ZNF761 (Zinc finger protein 761), Homo sapiens

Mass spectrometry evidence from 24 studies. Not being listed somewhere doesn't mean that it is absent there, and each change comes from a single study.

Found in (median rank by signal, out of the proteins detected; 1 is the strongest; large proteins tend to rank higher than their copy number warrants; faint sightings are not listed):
* iPSC-derived cardiac cells: no. 1600 of 6800 (1 study)
* prostate tumor orthograft (Homo sapiens with Mus musculus): no. 1100 of 3100 (1 study)
* IMR-90 cells: no. 3800 of 8800 (1 study)
* pancreatic cancer cells: no. 3400 of 6300 (1 study)
* embryoid bodies: no. 4400 of 9500 (1 study)
* KM12L4a cells: no. 3600 of 5600 (1 study)
* Merkel cell carcinoma xenograft tumor (Homo sapiens with Mus musculus): no. 4900 of 11000 (1 study)
* induced pluripotent stem cells: no. 4900 of 9600 (3 studies, 4500 to 6100)
* OCI-Ly1 cells: no. 5000 of 7900 (1 study)
* MCF7 cells: no. 5500 of 8700 (2 studies, 5400 to 5500)

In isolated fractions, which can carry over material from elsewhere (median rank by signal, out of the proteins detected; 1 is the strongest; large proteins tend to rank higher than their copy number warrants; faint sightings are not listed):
* HEK293T cells, microsomes: no. 510 of 5600 (1 study)

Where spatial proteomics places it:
* nucleus: NCI-H1568 cells, NCI-H1975 cells, NCI-H2009 cells, NCI-H727 cells

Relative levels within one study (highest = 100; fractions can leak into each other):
* fractions of HEK293T cells: microsomes 100, SEC61b-positive ER membrane vesicles 51, whole 38

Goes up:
* cultured human cells; covalent PIN1 inhibitor CL41 vs DMSO: 1.5x (n=2)
* human Ff-I01 iPSCs differentiated into hepatocyte-like cells in 2D culture; day 9 of differentiation vs day 0 iPSCs: 2.1x (n=3)
* human VCaP prostate cancer cells after 2 days in hormone-deprived medium; 1 nM R1881 for 28 h vs DMSO: 2.8x (n=3)

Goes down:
* human Calu-3 cells; SARS-CoV-2 infection (24 h) vs mock: 1.4x (n=3)
* cultured human cells; FBL knockdown vs scrambled control, 48 h: 1.7x (n=3)
* cultured human cells; FBL knockdown vs scrambled control, 96 h: 1.6x (n=3)
* human HCC827 lung adenocarcinoma cells; gefitinib-resistant HCC827/GR vs parental HCC827: quantified only in HCC827 parental (n=3)
* induced hepatocytes differentiated from human iPSCs in culture vs human induced pluripotent stem cells; induced hepatocytes vs iPSCs, both control: 1.8x (n=5)
* human induced pluripotent stem cells differentiated into keratinocytes in culture; day 17 of differentiation vs day 0: 2.3x (n=5)
* human MDA-MB-231 breast cancer cells; palbociclib (7 days) vs DMSO, in serum-containing medium: 1.3x (n=2)
* human MDA-MB-231 breast cancer cells; palbociclib (7 days) vs DMSO, serum-free medium for the last 24 h: 1.3x (n=3)

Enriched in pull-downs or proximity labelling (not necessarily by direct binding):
* His6-tagged bait pull-downs on m-IMAC columns from human MCF-7 cell lysate; His6-Max pull-down vs His6-GFP control pull-down: 6.1x (n=3, technical repeats)

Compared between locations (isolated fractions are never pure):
* human HEK293T cells expressing cleavable epitope-tagged SEC61b; microsomes vs cell lysate: 2.5x higher (n=3)